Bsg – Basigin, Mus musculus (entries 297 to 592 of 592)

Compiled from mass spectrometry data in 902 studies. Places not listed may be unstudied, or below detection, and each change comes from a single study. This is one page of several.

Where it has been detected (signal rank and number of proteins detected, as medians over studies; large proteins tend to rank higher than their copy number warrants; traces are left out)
- pancreatic islets; #2500 of 7200 (4 studies, 1900 to 3000)
- mammary xenograft tumor (Homo sapiens with Mus musculus); #2600 of 8100 (1 study)
- activated B cells; #2600 of 7800 (2 studies, 1700 to 3500)
- bone marrow-derived dendritic cells; #1700 of 3200 (1 study)
- B16 cells; #2300 of 5600 (1 study)
- glomeruli; #3000 of 9700 (1 study)
- aortic root; #1500 of 2400 (1 study)
- B16-F10 cells; #2700 of 7400 (1 study)
- spinal cord macrophages; #2900 of 8400 (1 study)
- Hoxb8-FL cells; #1600 of 2600 (1 study)
- sublingual gland; #2000 of 3900 (1 study)
- cortical neurons (Mus musculus with West Nile virus); #2300 of 4800 (1 study)
- blood plasma; #1600 of 2400 (1 study)
- E0771 cells; #2500 of 6000 (1 study)
- blood myeloid cells; #2500 of 6000 (1 study)
- induced regulatory T cells; #2100 of 3800 (1 study)
- oocytes and preimplantation embryos; #1800 of 2600 (1 study)
- muscle satellite cells; #1800 of 2700 (1 study)
- lymph node fibroblastic reticular cells; #1900 of 2800 (1 study)
- MutuDC cells; #2900 of 6400 (1 study)
- alveolar macrophages; #2300 of 4000 (1 study)
- Hoxb8-derived neutrophils; #2300 of 3900 (1 study)
- spleen B cells; #3000 of 5900 (2 studies, 2900 to 3100)
- spermatogonia; #3000 of 5900 (2 studies, 2600 to 3400)
- fetal liver HSPCs; #2400 of 3800 (1 study)
- preosteoclasts; #2900 of 5600 (1 study)
- lineage-negative bone marrow cells; #2500 of 4000 (1 study)
- glomerular endothelial cells; #2500 of 4000 (1 study)
- activated CD4+ T cells; #2800 of 4600 (2 studies, 2700 to 2900)
- liver endothelial cells; #2800 of 4100 (1 study)
- B cells; #3700 of 6800 (2 studies, 3300 to 4100)
- marginal zone B cells; #3300 of 4900 (1 study)
- splenic marginal zone B cells; #3300 of 4900 (1 study)
- bone marrow inflammatory monocytes; #4500 of 6700 (1 study)

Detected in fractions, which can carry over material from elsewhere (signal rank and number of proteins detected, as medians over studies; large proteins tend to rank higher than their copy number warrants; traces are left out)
- brain microvessels, microvascular fragments; #5 of 9100 (1 study)
- embryonic fibroblasts, cell surface; #2 of 570 (1 study)
- M1 myeloid leukemia cells, cell surface; #4 of 800 (1 study)
- embryonic stem cells, cell surface; #8 of 1000 (1 study)
- E0771 LM2 cells, plasma membrane; #33 of 3300 (1 study)
- pancreatic cancer cells, cell surface; #14 of 590 (1 study)
- testis, extracellular vesicles; #14 of 500 (1 study)
- 4T1 cells, small extracellular vesicles; #41 of 3300 (2 studies, 35 to 47)
- cytotoxic T cells, extracellular vesicles; #34 of 1500 (1 study)
- induced regulatory T cells, cell surface; #46 of 2400 (1 study)
- retina, membranes; #54 of 2600 (2 studies, 53 to 56)
- retina outer nuclear layer, outer nuclear layer; #70 of 3200 (1 study)
- hepatic stellate cells, membranes; #99 of 3900 (1 study)
- blood serum, extracellular vesicles (Mus musculus with Leishmania infantum); #28 of 280 (1 study)
- T-cell blasts, exosomes; #97 of 3100 (1 study)
- RAW264.7 cells, exosomes; #50 of 790 (1 study)
- retina photoreceptor segments, photoreceptor segments; #100 of 3000 (1 study)
- brown adipocytes, mitochondria; #110 of 3200 (1 study)
- 4T1 cells, big extracellular vesicles; #48 of 620 (1 study)
- HCA1 hepatocellular carcinoma cells, extracellular vesicles; #48 of 560 (1 study)
- T-cell blasts, T-cell immunological synaptosomes; #120 of 3300 (1 study)
- 4T1 cells, microvesicles; #48 of 460 (1 study)
- cultured cancer cell lines, extracellular vesicles; #91 of 1400 (1 study)
- COPI vesicles; #60 of 560 (1 study)
- RAW264.7 cells, phagosomes; #140 of 2800 (1 study)
- MH-S cells, extracellular vesicles; #180 of 4300 (1 study)
- B16-F1R2 cells, extracellular vesicles; #110 of 1500 (1 study)
- adipocytes, extracellular vesicles; #130 of 1800 (1 study)
- K7M2 cells, extracellular vesicles; #97 of 700 (1 study)
- mesothelial cells, membranes; #300 of 6000 (1 study)
- 4T1 cells, extracellular vesicles; #130 of 1100 (1 study)
- cerebellum, synaptic membranes; #230 of 3000 (1 study)
- brain and spinal cord, myelin; #280 of 4400 (1 study)
- hippocampus, P2 membrane fraction; #230 of 2900 (1 study)
- GT1-7 cells, light organelle pellet; #260 of 3500 (1 study)
- cerebellar neurons, axons; #150 of 1100 (1 study)
- brain, extracellular vesicles; #190 of 1700 (4 studies, 140 to 530)
- B16-F1 cells, extracellular vesicles; #190 of 1500 (1 study)
- cortical neurons, axons; #170 of 1100 (1 study)
- hippocampus, synaptic membranes; #280 of 2900 (1 study)
- B16-F10 cells, extracellular vesicles; #200 of 1400 (2 studies, 140 to 260)
- RAW264.7 cells, extracellular vesicles; #160 of 930 (1 study)
- intestinal organoids, mitochondria; #280 of 2700 (1 study)
- heart, membranes; #340 of 3800 (2 studies, 210 to 470)
- prefrontal cortex, synaptic membranes; #320 of 3100 (1 study)
- RAW264.7 osteoclast-like cells, extracellular vesicles; #140 of 610 (1 study)
- lung, extracellular vesicles; #300 of 2600 (1 study)
- hippocampus, synaptosomes; #410 of 4800 (5 studies, 380 to 750)
- dental epithelium, nucleus; #270 of 2000 (1 study)
- C2C12 cells, cytoplasm; #510 of 6900 (1 study)
- blood serum, glycoprotein enrichment; #150 of 600 (1 study)
- brain, synaptic vesicles; #350 of 3100 (1 study)
- skeletal muscle, soluble fraction; #360 of 3100 (1 study)
- 67NR cells, extracellular vesicles; #150 of 510 (1 study)
- cerebral cortex, synaptosomes; #520 of 6400 (2 studies, 420 to 620)
- cortical neuron neurites, neurites; #450 of 4500 (1 study)
- TKE2 cells, extracellular vesicles; #230 of 1200 (1 study)
- placenta, extracellular vesicles; #240 of 1200 (1 study)
- heart, mitochondria; #260 of 1400 (7 studies, 140 to 320)
- heart, integral membranes; #240 of 1100 (1 study)
- dermal microvascular endothelial cells, extracellular vesicles; #420 of 3300 (1 study)
- GT1-7 cells, mitochondria; #440 of 3400 (1 study)
- cortical neuron soma, soma; #570 of 5800 (1 study)
- gonadal white adipocytes, culture medium; #620 of 6900 (1 study)
- brown adipose tissue, mitochondria; #270 of 1200 (5 studies, 120 to 590)
- liver, membranes; #460 of 3500 (1 study)
- tail tendon, soluble fraction; #400 of 2600 (1 study)
- neocortex, polysomes; #360 of 2000 (1 study)
- striatum synaptosomes, synaptosomes; #410 of 2500 (1 study)
- dental epithelium, cytoplasm; #230 of 790 (1 study)
- primary hepatocytes, culture medium; #440 of 2900 (1 study)
- striatum, synaptic membranes; #440 of 2700 (2 studies, 320 to 570)
- kidney, integral membranes; #380 of 1700 (1 study)
- brain, synaptosomes; #390 of 1800 (1 study)
- blood plasma, extracellular vesicles; #320 of 1200 (2 studies, 140 to 500)
- spleen, integral membranes; #440 of 2200 (1 study)
- liver, cytoplasm; #760 of 6600 (1 study)
- iKras PDAC cells, RNA-bound proteins (OOPS interface); #440 of 2200 (1 study)
- brain endothelial cells, extracellular vesicles; #670 of 4900 (1 study)
- heart left ventricle, soluble fraction; #590 of 3800 (1 study)
- SCLC cells, extracellular vesicles; #470 of 2300 (1 study)
- tail tendon, high salt/SDS extract; #340 of 1100 (1 study)
- intestine, integral membranes; #440 of 1900 (1 study)
- stem cells, chromatin; #660 of 4300 (1 study)
- inferior colliculus, synaptosome-enriched P2 fraction; #700 of 4700 (1 study)
- brain, myelin; #420 of 1600 (1 study)
- kidney tubular epithelial cells, mitochondria; #380 of 1400 (1 study)
- embryonic stem cells, nucleus; #910 of 6700 (1 study)
- brain, mitochondria; #620 of 3100 (1 study)
- cerebral cortex, cytosol; #1000 of 8200 (1 study)
- striatum, synaptosomes; #1000 of 7800 (1 study)
- small intestinal epithelial cells, membranes; #920 of 6400 (1 study)
- embryonic fibroblasts, chromatin gradient fraction 2; #510 of 1900 (1 study)
- hippocampus, cytosol; #1000 of 7800 (1 study)
- frontal cortex, synaptosomes; #640 of 3000 (1 study)
- liver, mitochondria; #590 of 2500 (2 studies, 500 to 680)
- synaptosomes; #660 of 3000 (1 study)
- brain, synaptoneurosomes; #790 of 4300 (1 study)
- liver, extracellular matrix; #660 of 2800 (1 study)
- brain, membranes; #830 of 3900 (3 studies, 750 to 1000)
- bone marrow, membranes; #1200 of 8500 (1 study)
- cancer-associated fibroblasts, culture medium; #780 of 3400 (1 study)
- gastrocnemius muscle, soluble fraction; #890 of 4300 (1 study)
- embryonic stem cells, nuclear extract; #840 of 3800 (1 study)
- cerebral cortex, synaptoneurosomes; #1000 of 5500 (2 studies, 490 to 1500)
- neocortex, 80S ribosomes; #660 of 2200 (1 study)
- hippocampus, FACS-sorted mossy fiber synaptosomes; #680 of 2400 (1 study)
- 9091 pancreatic cancer cells, culture medium; #760 of 2700 (1 study)
- C2C12 cells, nucleus; #1100 of 5800 (1 study)
- embryonic stem cells, cytosol; #850 of 3300 (1 study)
- pancreas, soluble fraction; #940 of 4000 (1 study)
- bone marrow, cytoplasm; #1400 of 8000 (1 study)
- J774 macrophages, light membranes; #890 of 3100 (1 study)
- astrocytes, culture medium; #960 of 3400 (1 study)
- liver, nuclear extract; #1600 of 6500 (1 study)
- kidney, nuclear extract; #1700 of 7200 (1 study)
- lung, nuclear extract; #1900 of 7400 (1 study)

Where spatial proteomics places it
- plasma membrane; cortical neurons, E14TG2a cells

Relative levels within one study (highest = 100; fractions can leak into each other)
- skeletal muscle 100, heart 56, lung 42, cerebellum 41, down to telencephalon 33
- kidney 100, lung 95, thymus 35, spleen 5
- BV-2 cells 100, cultured microglia 83, microglia 18
- heart 100, gonadal adipose tissue 94, subcutaneous white adipose tissue 88, kidney 68, down to lung 24
- sciatic nerve 100, dorsal root ganglion 48, dorsal spinal cord 42, paw skin 21
- fractions of neural stem cells: nucleus 100, whole 69, cytosol 36
- fractions of 4T1 cells: motile vesicles 100, 2800 g pellet 31, large extracellular vesicles 26, small extracellular vesicles 20, down to blebbisomes 14

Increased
- 3T3-L1 adipocytes differentiated in culture; Lactobacillus reuteri lysate vs untreated, day 8 of differentiation: 1.6x (n=4)
- aorta segments of adult male Ldlr-/- mice; angiotensin II infusion vs saline: 1.6x (n=48)
- primary B cells from mouse lymph nodes, activated in culture; LPS + IL-4 stimulation vs naive: 7.3x (n=3)
- primary B cells from mouse lymph nodes; activated vs naive: 9.9x (n=3)
- CD19+ B cells sorted from lymph nodes of adult C57BL/6 mice; LPS and IL-4 (24 h) vs naive: 4.4x (n=3)
- splenic CD23+ B cells from mice, purified and stimulated in vitro; TLR9 ligand added vs none, in wild-type B cells stimulated with anti-IgM and anti-CD40: 2.2x (n=4)
- splenic CD23+ B cells from mice, purified and stimulated in vitro; TLR9 ligand added vs none, in Rock1 knockout B cells stimulated with anti-IgM and anti-CD40: 2.8x (n=4)
- B cells purified from lymph nodes of adult C57BL/6 mice; anti-CD40 (40 h) vs naive: 4.1x (n=3)
- B cells purified from lymph nodes of adult C57BL/6 mice; anti-CD40 + IL-4 (40 h) vs naive: 8.3x (n=3)
- B cells purified from lymph nodes of adult C57BL/6 mice; anti-IgM (40 h) vs naive: 11x (n=3)
- B cells purified from lymph nodes of adult C57BL/6 mice; anti-IgM + anti-CD40 (40 h) vs naive: 15x (n=3); this study has 2 more such comparisons
- bone marrow-derived macrophages from mice; LPS (48 h) vs untreated, wild type: 9.3x (n=3)
- bone marrow-derived macrophages differentiated in vitro with M-CSF from C57BL/6J mice; LPS (10 ng/ml, 24 h) vs untreated: 1.6x (n=4)
- crude mitochondrial fraction from brown adipose tissue of adult mice; cold (6 °C) for 7 days vs thermoneutrality (30 °C): 2.3x (n=3)
- brown adipose tissue of mice; 12 weeks high-fat diet vs chow diet, in wild type: 1.3x (n=4)
- C2C12 mouse myotubes; sorafenib vs DMSO: 3.5x (n=3)
- CD8+ T cells from wild-type mice; CD3/CD28 stimulation for 48 h vs not stimulated, Foxk1 knockout: 7.6x (n=4)
- mouse embryonic fibroblasts and early iPSC colonies during reprogramming with Yamanaka factors; CYLD-deficient vs wild-type, day 3 of reprogramming: 1.8x (n=3)
- mouse embryonic fibroblasts and early iPSC colonies during reprogramming with Yamanaka factors; CYLD-deficient vs wild-type, day 4 of reprogramming: 1.9x (n=3)
- mouse embryonic fibroblasts and early iPSC colonies during reprogramming with Yamanaka factors; day 3 vs day 0 of reprogramming, wild-type: 1.9x (n=3)
- mouse embryonic fibroblasts and early iPSC colonies during reprogramming with Yamanaka factors; day 3 vs day 0 of reprogramming, CYLD-deficient: 2.2x (n=3)
- conditioned Opti-MEM medium (secretome) of doxycycline-induced Cas9 mouse embryonic fibroblasts; Dmxl1 and Dmxl2 double knockout vs control sgRNA: quantified only in Dmxl1/2 DKO (n=5)
- mouse E14 embryonic stem cells cultured without feeders; hypoxia (2% O2, 48 h) vs normoxia (20% O2): 1.9x (n=2)
- mouse E14 embryonic stem cells cultured without feeders; hypoxia (2% O2, 7 days) vs normoxia (20% O2): 1.9x (n=2)
- mouse CCE embryonic stem cells; catalytic-mutant LSD1 (A540E/K662A) rescue vs Lsd1 knockout: 1.3x (n=4)
- immortalized mouse macrophages (wild type); LPS (6 h) vs untreated: 1.7x (n=3)
- immortalized mouse macrophages (wild type); LPS (24 h) vs untreated: 1.6x (n=3)
- kidney of C57BL/6J mice; 4 weeks vs 1 week of age: 3.1x (n=10)
- whole lenses of postnatal day 1 C57BL/6J mice; K6W-Ub transgenic vs wild type, at postnatal day 1: 1.4x (n=3)
- liver of LAP-tTA/tetO-MYC mice; MYC-driven hepatocellular carcinoma (MYC on) vs normal liver (MYC off): 2.3x (n=9)
- liver of female Lal-/- (lysosomal acid lipase-deficient) mice; lanifibranor (30 mg/kg, 21 days) vs vehicle: 1.8x (n=4)
- quiescent primary lung fibroblasts from mice, grown to confluence in culture; 450 mOsm/l medium vs 350 mOsm/l control, both at 37 °C: 1.3x (n=2)
- mouse macrophages in culture; Neisseria OMVs (50 µg/mL, 24 h) vs PBS: 2.7x (n=3)
- cultured primary mouse mast cells; IL-4 vs untreated: 2.7x (n=4)
- cultured primary mouse mast cells; IgE and IL-4 vs untreated: 3.1x (n=4)
- cultured primary mouse mast cells; IL-4 and IL-33 vs untreated: 1.8x (n=4)
- cultured primary mouse mast cells; IgE, IL-4 and IL-33 vs untreated: 1.5x (n=4)
- matrix vesicles isolated from extracellular matrix of MC3T3-E1 mouse osteoblast cultures; day 21 vs day 7 of osteogenic differentiation: 1.9x (n=3)
- mouse embryonic fibroblast (MEF) cells; osmotic stress (sucrose 450 mosm/L, 24 h) vs control medium, both mock transfected: 1.8x (n=5)
- mouse embryonic fibroblast (MEF) cells; osmotic stress (sucrose 450 mosm/L, 24 h) vs control medium, both Bpgm knockdown: 1.9x (n=5)
- MutuDC dendritic cell line from mouse; bafilomycin A1 vs mock: 2x (n=3)
- naive CD4+ T cells purified from spleens of mice; 24 h activation with anti-CD3/CD28 vs resting, young mice: quantified only in young activated (n=3)
- NIH 3T3 mouse fibroblasts embedded in 3D collagen type I matrices; anoxia vs normoxia, both in soft collagen matrix: 1.8x (n=3)
- oocytes isolated from mouse ovaries; postnatal day 5 vs day 2: 3x (n=6)
- oocytes isolated from mouse ovaries; postnatal day 15 vs day 10: 4.7x (n=6)
- serum-free conditioned medium of mouse RAW264.7 macrophage cells; DMXAA (4 h) vs DMSO: 2.3x (n=3)
- phagosomes isolated from RAW264.7 mouse macrophages; IFN-γ activation vs resting: 2.1x (n=3)
- microvesicles isolated from culture medium of mouse RAW 264.7 macrophages; Mycobacterium abscessus infection vs uninfected: 1.8x (n=3)
- sorted male germ cells from mouse testis; round spermatids vs late diplotene spermatocytes: 1.7x (n=3)
- back skin of mice; old vs young: 1.4x (n=4)
- subcutaneous white adipose tissue of male C57BL/6J mice; cold (5 °C) vs thermoneutral (30 °C), 3 weeks: 2.4x (n=5)

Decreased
- conditioned medium of lethally irradiated mouse 3T3-J2 fibroblast feeder cells; low-quality vs standard-quality feeder layer, medium at 6 h: quantified only in SQ 6 h (n=3)
- conditioned medium of lethally irradiated mouse 3T3-J2 fibroblast feeder cells; low-quality vs standard-quality feeder layer, medium at 16 h: 2.6x (n=3)
- secreted proteins in concentrated culture supernatant of mouse 9091 pancreatic cancer cells; trametinib plus nintedanib (3 days) vs untreated: 2.6x (n=3)
- secreted proteins in concentrated culture supernatant of mouse 9091 pancreatic cancer cells; trametinib plus nintedanib (7 days) vs untreated: 1.8x (n=3)
- adipocyte-derived extracellular vesicles from epididymal white adipose tissue of male C57BL/6J mice, isolated by size-exclusion chromatography; obese vs lean mice, SEC-isolated AdEVs: 2.1x (n=4)
- primary B cells from mouse lymph nodes, activated in culture; rapamycin vs no rapamycin, both with anti-IgM + anti-CD40 + IL-4: 2.3x (n=3)
- blastocysts from C57BL/6J female x PWK/PhJ male mice, cultured in vitro from 8-cell embryos vs full-grown oocytes of C57BL/6J female mice; blastocyst vs full-grown oocyte: 2.8x (n=2)
- single pre-implantation mouse embryos; FOXO inhibitor vs none, both under mTOR inhibitor for 5 days: 1.7x (n=4)
- tibial bone marrow of adult male C57BL/6JCrl mice; adenine-induced chronic kidney disease vs control diet, both vehicle-treated: 1.7x (n=5)
- bone marrow-derived macrophages differentiated in vitro with M-CSF from C57BL/6J mice; LPS plus dexamethasone vs LPS alone (24 h): 1.8x (n=4)
- brown adipose tissue of mice; Emc3 knockout vs floxed control: 1.5x (n=3)
- naive CD4 T cells sorted from lymph nodes of mice; Cct8 knockout vs wild type, activated 24 h: 7.4x (n=3)
- EpCAM+ colonic epithelial cells sorted from distal colon of C57BL/6 mice; wild-type C. rodentium-attached cells (6 dpi) vs uninfected: 1.5x (n=3)
- EpCAM+ colonic epithelial cells sorted from distal colon of C57BL/6 mice; CRM12 C. rodentium-attached cells (6 dpi) vs uninfected: 1.4x (n=3)
- cultured mouse cells with wild-type ZNG1; Beng50 vs untreated, wild-type cells: 1.8x (n=4)
- cultured mouse cells with mutant ZNG1 vs cultured mouse cells with wild-type ZNG1; ZNG1 mutant vs wild type, both with Beng50: 1.6x (n=4)
- in vitro activated cytotoxic T lymphocytes from mouse, maintained in IL-2; Usp30 knockout vs wild type, IL-2 maintained: 1.6x (n=4)
- in vitro activated cytotoxic T lymphocytes from mouse, maintained in IL-2; Usp30 knockout vs wild type, both restimulated with anti-CD3 for 4.5 h: 1.7x (n=4)
- in vitro activated cytotoxic T lymphocytes from mouse, maintained in IL-2; Usp30 knockout vs wild type, both restimulated with anti-CD3 for 4.5 h plus cycloheximide: 1.6x (n=4)
- epididymal visceral white adipose tissue of mice; 8 weeks high-fat diet vs 8 weeks regular chow: 3.6x (n=5)
- epididymal visceral white adipose tissue of mice; 4 weeks high-fat diet then 4 weeks chow vs 8 weeks regular chow: 2.4x (n=5)
- mouse embryonic stem cell-derived gastruloids; 72 h vs 0 h: 2.2x (n=3)
- mouse embryonic stem cell-derived gastruloids; 96 h vs 0 h: 1.7x (n=3)
- medium conditioned for 24 h by gonadal white adipose tissue adipocytes from high-fat-diet-fed mice; medium from Atg7 knockout adipocytes vs medium from wild type adipocytes, both on high-fat diet: 3.2x (n=4)
- ultrapure mitochondria isolated from hearts of 17-week-old mice; Ssbp1 knockout vs control: 1.3x (n=5)
- heart tissue of mice; heterozygous Chchd10 mutant knock-in vs wild type: 1.4x (n=4)
- heart of young mice; cardiac-specific Cox10 knockout vs wild type: 1.6x (n=5)
- hippocampus of 10-week-old male mice; CMTR1 conditional knockout (Emx1-Cre) vs wild type: 1.3x (n=4)
- neutrophils differentiated from mouse Hoxb8 cells for 4 days vs mouse Hoxb8 cell-derived progenitors, before differentiation; day 4 neutrophils vs day 0 progenitors, control cells: 2x (n=3)
- immortalized bone-marrow-derived macrophages from mice; Pam3CSK4 priming then transfected Kdo2-lipid A vs untreated: 1.9x (n=3)
- immortalized bone-marrow-derived macrophages from mice; Pam3CSK4 priming then transfected lipid IVa vs untreated: 1.6x (n=3)
- intestinal epithelial cells isolated from the colon of mice; wild-type Citrobacter rodentium infection vs uninfected: 1.4x (n=2)
- kidney of adult mice; unilateral ureteral obstruction vs sham operation: 3.1x (n=5)
- liver of C57BL/6J mice; 4 weeks vs 1 week of age: 1.8x (n=10)
- quiescent primary lung fibroblasts from mice, grown to confluence in culture; 32 °C vs 37 °C, both in 350 mOsm/l medium: 1.7x (n=2)
- mouse lung tumor-derived cells expressing Eml4-Alk variant 1; alectinib vs DMSO: 2.1x (n=4)
- mouse lung tumor-derived cells expressing Eml4-Alk variant 1; lorlatinib vs DMSO: 2.1x (n=4)
- cultured primary mouse mast cells; IgE and IL-33 vs untreated: 1.5x (n=4)
- allograft tumors of mouse melanoma cells grown in C57BL/6 mice; Ndufs4 knockout vs non-targeting control: 1.4x (n=4)
- mouse MH22a hepatoma cells; tirapazamine-resistant subline (kept in 5 µM tirapazamine) vs parental line: 1.5x (n=3)
- mouse prostate cancer MPC3 cells; RNF185 shRNA knockdown vs empty pLKO vector control: 1.6x (n=3)
- conditioned medium of cultured pancreatic cancer cells derived from KPCP mouse tumors; BB94 vs DMSO: 2.6x (n=3)
- right ventricle of mice; Pkp2 conditional knockout vs control: 1.5x (n=5)
- spleen of C57BL/6J mice; 4 weeks vs 1 week of age: 1.7x (n=10)
- testis of 11-month-old male mice; human aromatase overexpression (AROM+) vs wild type: 1.9x (n=3)
- testes of adult mice; Mov10l1 conditional knockout vs littermate control: 2.3x (n=5)
- testis of six-week-old male C57 mice; NHWD870 (4 mg/kg, 3 weeks) vs untreated: 1.4x (n=3)
- visceral white adipose tissue of adult male C57BL/6 mice; high-fat diet in low responders vs control diet: 1.8x (n=6)

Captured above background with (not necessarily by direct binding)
- anti-Caveolin3 pull-downs from mouse cardiomyocyte cell culture vs anti-IgG pull-downs from mouse cardiomyocyte cell culture; Caveolin3 pull-down vs IgG control: 4.4x (n=6)
- Strep-Tactin pull-downs from short-term expanded primary CD4+ T cells of mice; CD5-OST pull-down vs wild-type control pull-down, not stimulated: 3.7x (n=3)
- Strep-Tactin pull-downs from short-term expanded primary CD4+ T cells of mice; CD5-OST pull-down vs wild-type control pull-down, anti-CD3 and anti-CD4 stimulation for 120 s: 2.8x (n=3)
- Strep-Tactin pull-downs from short-term expanded primary CD4+ T cells of mice; CD5-OST pull-down vs wild-type control pull-down, anti-CD3 and anti-CD4 stimulation for 300 s: 3.1x (n=3)
- Strep-Tactin pull-downs from primary CD4+ T cells of mice; CD2-OST pull-down vs untagged wild-type control, non-stimulated: 3.6x (n=3)
- biotin-labeled proteins enriched from mouse cerebellum after in vivo photo-proximity labeling with GRID2 nanobody Nb381-DBF and labeling reagent 1; light irradiation (100 mA) vs no light: 2.2x (n=2)
- biotin-labeled proteins enriched from mouse cerebellum after in vivo photo-proximity labeling with GRID2 nanobody Nb381-DBF and labeling reagent 2; light irradiation (100 mA) vs no light: quantified only in light 100 mA (n=2)
- biotin-labeled proteins enriched from mouse cerebellum after in vivo photo-proximity labeling with GRID2 nanobody Nb381-DBF and labeling reagent 2; light irradiation (50 mA) vs 0 mA: 2.6x (n=2)
- biotin-labeled proteins enriched from mouse cerebellum after in vivo photo-proximity labeling with labeling reagent 2; Nb381-DBF (GRID2-targeted) vs MBF-COOH photosensitizer: 4.2x (n=2)
- affinity pull-downs from cultured mouse cells; TUBA4A pull-down vs GFP alone: quantified only in TUBA4A bait (n=8)
- anti-HA pull-downs from mouse N2a cells stably expressing HA-FLAG-tagged proteins; HA-FLAG-CCNF pull-down vs HA-FLAG-TBC1D7 pull-down: 2x (n=3)
- sciatic nerve axoplasm of mice, pulled down with biotinylated RNA; B2 SINE 5' fragment RNA pull-down vs biotin-only pull-down: 3.3x (n=3)
- sciatic nerve axoplasm of mice, pulled down with biotinylated RNA; B2 SINE 3' fragment RNA pull-down vs biotin-only pull-down: 2.9x (n=3)

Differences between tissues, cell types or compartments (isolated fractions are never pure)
- extracellular vesicles from mouse 4T1 breast cancer cells; MoVes vs small EVs: 5.4x higher (n=3)
- extracellular vesicles from mouse 4T1 breast cancer cells; MoVes vs large EVs: 3.4x higher (n=3)
- Mus musculus brain; pericentric heterochromatin vs whole nuclei, brain: quantified only in brain nuclei (n=3)
- Mus musculus; brain capillary fraction vs whole brain lysate: 11x higher (n=4)
- Mus musculus; isolated brain endothelial cells vs full brain tissue: 4.4x higher (n=4)
- Mus musculus; GFP-positive interneurons vs GFP-negative cells, both from sham mice: 9.7x lower (n=6)
- Mus musculus; GFP-positive interneurons vs GFP-negative cells, both sham: 24x lower (n=6)
- Mus musculus; dentate gyrus granule cells vs CA pyramidal cells: 1.8x lower (n=2)
- Mus musculus; heart vs skeletal muscle: 1.8x lower (n=4)
- Mus musculus; kidney vs brain: 1.5x higher (n=2)
- Mus musculus nuclear extract; kidney vs liver, ZT7: 1.9x higher (n=3)
- heart tissue of mice; left atrium vs left ventricle: 1.9x lower (n=3)
- Mus musculus nuclear extract; lung vs liver, ZT10: 1.8x lower (n=3)
- mouse neural stem cells; nucleus vs cytosol: 2.7x higher (n=4)
- Mus musculus; sorted mast cells vs total peritoneal exudate cells: 2.7x higher (n=6)
- heart tissue of mice; right atrium vs right ventricle: 1.8x lower (n=3)
- Mus musculus T-cell blasts; TIS vs parental cell lysate: 39x higher (n=3)
- Mus musculus T-cell blasts; exosomes vs parental cell lysate: 67x higher (n=3)
- Mus musculus T-cell blasts; TIS vs parental cell lysate: 37x higher (n=3)
- Mus musculus T-cell blasts; exosomes vs parental cell lysate: 28x higher (n=3)
- Mus musculus T-cell blasts; CD8+ vs CD4+ T-cell blast lysate: 1.7x higher (n=3)
- Mus musculus; thymus vs spleen: 6.6x higher (n=3)

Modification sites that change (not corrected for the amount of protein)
- S372 phosphorylation (P18572): mouse Ba/F3 pro-B cells expressing JAK2; JAK2 V617F vs wild-type JAK2, both untreated: 5.5x lower (n=4)
- T283 phosphorylation (P18572): quiescent primary lung fibroblasts from mice, grown to confluence in culture; 32 °C vs 37 °C, both in 350 mOsm/l medium: 1.6x lower (n=2)
- T358 phosphorylation (P18572): mouse NIH3T3 cell clones stably expressing human Erk1; day 3 vs day 1 after plating, Erk1 R84H: 2.6x higher (n=3)